## Pentose phosphate

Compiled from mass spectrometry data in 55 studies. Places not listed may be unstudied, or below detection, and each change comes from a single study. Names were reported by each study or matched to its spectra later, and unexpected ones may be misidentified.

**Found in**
- lung (Mus musculus)  4 studies
- liver (Mus musculus)  3 studies
- blood plasma (Mus musculus)  2 studies
- kidney (Mus musculus)  2 studies
- blood serum (Mus musculus)  2 studies
- CD4+ T cells (Mus musculus)  2 studies
- cerebral cortex (Mus musculus)  2 studies
- heart (Rattus norvegicus)  2 studies
- skeletal muscle (Bos taurus)  1 study
- biceps femoris muscle (Canis lupus familiaris)  1 study
- long digital extensor muscle (Canis lupus familiaris)  1 study
- head (Drosophila melanogaster)  1 study
- glioma cells (Homo sapiens)  1 study
- small airway epithelial cells (Homo sapiens)  1 study
- small airway epithelial cells (Homo sapiens with Human metapneumovirus)  1 study
- small airway epithelial cells (Homo sapiens with Human respiratory syncytial virus)  1 study
- liver (Homo sapiens)  1 study
- K562 cells (Homo sapiens)  1 study
- HK-2 cells (Homo sapiens)  1 study
- 786-O cells (Homo sapiens)  1 study
- 786-M1A cells (Homo sapiens)  1 study
- 786-M2A cells (Homo sapiens)  1 study
- feces (Homo sapiens)  1 study
- thyroid (Homo sapiens)  1 study
- UOK262 cells (Homo sapiens)  1 study
- ICC21 cells (Homo sapiens)  1 study
- prostate tumor xenograft (Homo sapiens with Mus musculus)  1 study
- multiple myeloma cells (Homo sapiens)  1 study
- peripheral blood mononuclear cells (Homo sapiens)  1 study
- tumor-associated myeloid cells (Homo sapiens)  1 study
- blood serum (Homo sapiens)  1 study
- xenograft tumor (Homo sapiens with Mus musculus)  1 study
- lung tumor (Homo sapiens)  1 study
- natural killer cells (Homo sapiens)  1 study
- clear cell renal cell carcinoma (Homo sapiens)  1 study
- kidney (Homo sapiens)  1 study
- lung fibroblasts (Mus musculus)  1 study
- cecal contents (Mus musculus)  1 study
- heart ventricle (Mus musculus)  1 study
- cerebrospinal fluid (Mus musculus)  1 study
- skeletal muscle (tibialis anterior) (Mus musculus)  1 study
- skeletal muscle (upper arm) (Mus musculus)  1 study
- 4T1 cells (Mus musculus)  1 study
- intestinal epithelial cells (Mus musculus)  1 study
- Fh1fl/fl cells (Mus musculus)  1 study
- Fh1-/- cells (Mus musculus)  1 study
- kidney epithelial cells (Mus musculus)  1 study
- heart (Mus musculus)  1 study
- mesenchymal stem cells (Mus musculus)  1 study
- tumor-associated myeloid cells (Mus musculus)  1 study
- fetal brain (Mus musculus)  1 study
- fetal heart (Mus musculus)  1 study
- fetal liver (Mus musculus)  1 study
- placenta (Mus musculus)  1 study
- bone marrow-derived macrophages (Mus musculus)  1 study
- skeletal muscle (Mus musculus)  1 study
- feces (Mus musculus)  1 study
- small cell lung cancer cells (Mus musculus)  1 study
- T cells (Mus musculus)  1 study
- endothelial cells (Ovis aries)  1 study
- blood plasma (Rattus norvegicus)  1 study
- hippocampus (Rattus norvegicus)  1 study
- gastrocnemius muscle (Rattus norvegicus)  1 study
- kidney (Rattus norvegicus)  1 study
- lung (Rattus norvegicus)  1 study
- liver (Rattus norvegicus)  1 study
- brown adipose tissue (Rattus norvegicus)  1 study
- white adipose tissue (Rattus norvegicus)  1 study
- cultured cells (Saccharomyces cerevisiae)  1 study
- feces (microbial community with Homo sapiens)  1 study

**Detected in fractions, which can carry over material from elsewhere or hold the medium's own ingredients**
- heart interstitial fluid, interstitial fluid (Mus musculus)  1 study
- kidney interstitial fluid, interstitial fluid (Mus musculus)  1 study
- liver interstitial fluid, interstitial fluid (Mus musculus)  1 study
- lung interstitial fluid, interstitial fluid (Mus musculus)  1 study
- mesenchymal stem cells, cytosol (Mus musculus)  1 study
- mesenchymal stem cells, mitochondria (Mus musculus)  1 study
- cultured cells, culture medium (Veillonella parvula)  1 study

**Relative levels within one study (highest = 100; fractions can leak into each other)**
- Mus musculus: heart interstitial fluid interstitial fluid 100, liver interstitial fluid interstitial fluid 24, kidney interstitial fluid interstitial fluid 12, lung interstitial fluid interstitial fluid 6

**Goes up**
- IL-4 (20 ng/ml, 16 h) vs untreated, in wild-type — bone marrow-derived macrophages from C57BL/6J mice — 2.4x (n=4)
- Th17 conditions vs no added cytokines, wild type — in vitro differentiated CD4+ T cells from wild-type C57BL/6 mice — 11x (n=3)
- Ankrd55 knockout vs wild type, Th17 conditions — in vitro differentiated CD4+ T cells from Ankrd55-deficient C57BL/6 mice vs in vitro differentiated CD4+ T cells from wild-type C57BL/6 mice — 1.6x (n=3)
- graft-versus-host disease (day 7) vs naive T cells — CD8 T cells purified from mice — 7.6x (n=3)
- Dars2 knockout vs control, both Dars2 fl/fl mice given tamoxifen — intestinal epithelial cells from the proximal small intestine of adult Dars2 fl/fl mice — 2.1x (n=8)
- hypoxia vs normoxia — bone marrow mesenchymal stem cells from mouse, commercially obtained, cultured — 2.7x (n=4)

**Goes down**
- infigratinib plus afatinib (24 h) vs DMSO — patient-derived ICC21 intrahepatic cholangiocarcinoma cells — 2.2x (n=3)
- 6Pgd knockdown vs empty vector control — J774A.1 mouse macrophage cells — 5.3x (n=5)
- ASCL1-high neuroendocrine floaters vs ASCL1-low non-neuroendocrine stickers — small cell lung cancer cells derived from Rb1/Trp53 floxed (RP) mouse tumours — 4.2x (n=10)

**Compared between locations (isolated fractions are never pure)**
- portal vein plasma vs cardiac plasma, both on chow diet — Mus musculus blood plasma — 1.8x lower (n=8)
- kidney vs liver — Mus musculus — 2x lower (n=3)
- kidney vs heart interstitial fluid — Mus musculus interstitial fluid — 10x lower (n=8)
- liver vs heart interstitial fluid — Mus musculus interstitial fluid — 6.1x lower (n=8)
- lung vs heart — Mus musculus — 1.9x lower (n=7)
- lung vs heart interstitial fluid — Mus musculus interstitial fluid — 11x lower (n=8)